## EIF4A3 Eukaryotic initiation factor 4A-III, Macaca fascicularis [Q4R3Q1]

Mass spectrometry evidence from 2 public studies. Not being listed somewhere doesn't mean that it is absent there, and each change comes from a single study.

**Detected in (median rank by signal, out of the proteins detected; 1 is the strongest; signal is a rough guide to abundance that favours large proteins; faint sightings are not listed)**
- liver: no. 1600 of 4300 (1 study)
- cerebral cortex: no. 2600 of 5300 (1 study)
- spinal cord: no. 2600 of 5200 (1 study)